Title: Diaphanous related formin 1 (DIAPH1) in Chlorocebus sabaeus

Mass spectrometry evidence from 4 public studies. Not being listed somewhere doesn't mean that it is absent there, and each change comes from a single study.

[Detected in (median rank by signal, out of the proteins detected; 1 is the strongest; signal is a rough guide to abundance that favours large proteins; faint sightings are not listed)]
  Vero E6 cells (Chlorocebus sabaeus with Severe acute respiratory syndrome coronavirus 2); #1600 of 4400 (3 studies, 1200 to 2300)
  Vero E6 cells; #1800 of 5100 (2 studies, 1200 to 2400)
  COS-7 cells; #2900 of 7900 (1 study)